Title: PCBP2 Poly(rC) binding protein 2 in Bos taurus

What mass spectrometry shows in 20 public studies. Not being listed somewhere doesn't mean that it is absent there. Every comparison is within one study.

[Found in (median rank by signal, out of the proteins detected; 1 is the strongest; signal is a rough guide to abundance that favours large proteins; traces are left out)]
granulosa cells | no. 100 of 4100 (1 study)
cumulus cells | no. 150 of 2100 (1 study)
endometrial epithelial cells | no. 330 of 1700 (1 study)
anterior pituitary | no. 500 of 3800 (1 study)
submandibular gland | no. 460 of 3100 (1 study)
corpus luteum | no. 490 of 1700 (1 study)
testis | no. 890 of 4400 (1 study)
MDBK cells | no. 800 of 3100 (1 study)
blastocyst | no. 700 of 2200 (2 studies, 500 to 910)
milk somatic cells | no. 600 of 1500 (1 study)
MDBK cells (Bos taurus with Caprine alphaherpesvirus 1) | no. 930 of 3100 (1 study)
rumen epithelium | no. 910 of 3000 (1 study)
vitreous humor | no. 600 of 1200 (1 study)
cerebral cortex | no. 740 of 1200 (1 study)
kidney | no. 1600 of 5200 (1 study)
myoblasts | no. 2000 of 4800 (1 study)

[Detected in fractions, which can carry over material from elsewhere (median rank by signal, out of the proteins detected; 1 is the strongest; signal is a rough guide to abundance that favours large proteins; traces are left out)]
oviduct, decellularized extracellular matrix | no. 250 of 2500 (1 study)
endometrium, decellularized extracellular matrix | no. 240 of 1900 (1 study)
rod outer segments, membranes | no. 350 of 2900 (1 study)
ovarian cortex, decellularized extracellular matrix | no. 320 of 1900 (1 study)
vitreous humor, extracellular vesicles | no. 230 of 970 (1 study)
ovarian medulla, decellularized extracellular matrix | no. 370 of 2200 (1 study)
lens cortex, insoluble fraction | no. 330 of 1200 (1 study)
uterine fluid, extracellular vesicles | no. 450 of 2100 (1 study)

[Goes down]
conventional differentiation medium vs undifferentiated myoblasts in myoblast medium, in primary bovine myoblast lines derived from skeletal muscle and expanded in culture: 1.5× (n=2)